# Oryctolagus cuniculus Galectin (LGALS1) [G1TPZ1]

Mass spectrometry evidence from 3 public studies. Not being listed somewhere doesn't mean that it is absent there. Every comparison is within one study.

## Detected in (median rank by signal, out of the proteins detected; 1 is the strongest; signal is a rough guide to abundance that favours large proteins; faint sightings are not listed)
seminal plasma; rank 12 of 460 (1 study)
heart left ventricle; rank 440 of 4300 (1 study)

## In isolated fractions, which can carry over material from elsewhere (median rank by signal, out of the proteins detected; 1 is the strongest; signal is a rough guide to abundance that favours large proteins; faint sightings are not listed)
sperm, membranes; rank 83 of 680 (1 study)
brain, extracellular vesicles; rank 220 of 1600 (1 study)